## MGAL_10B014494 Acyl-coenzyme A oxidase in Mytilus galloprovincialis

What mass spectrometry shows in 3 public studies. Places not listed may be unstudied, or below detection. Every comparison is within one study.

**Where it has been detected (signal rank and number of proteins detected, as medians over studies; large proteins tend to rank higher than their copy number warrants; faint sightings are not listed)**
• oocytes: no. 49 of 2700 (1 study)
• gill: no. 290 of 3600 (1 study)
• hemocytes: no. 530 of 1100 (1 study)